== Chlamydomonas reinhardtii ACS3 – Acetyl-coenzyme A synthetase ==

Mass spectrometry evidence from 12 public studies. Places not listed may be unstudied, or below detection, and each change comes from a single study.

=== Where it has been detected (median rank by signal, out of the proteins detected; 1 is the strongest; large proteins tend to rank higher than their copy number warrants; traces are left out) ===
cultured cells [#130 of 1900 (9 studies, middle half 86 to 150)]

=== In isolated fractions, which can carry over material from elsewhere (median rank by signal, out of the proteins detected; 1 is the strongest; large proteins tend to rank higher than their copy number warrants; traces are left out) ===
cultured cells, mitochondria [#3 of 600 (1 study)]
cultured cells, thylakoid membranes [#98 of 1300 (1 study)]
cultured cells, culture medium [#180 of 690 (1 study)]
cultured cells, extracellular vesicles [#280 of 1400 (1 study)]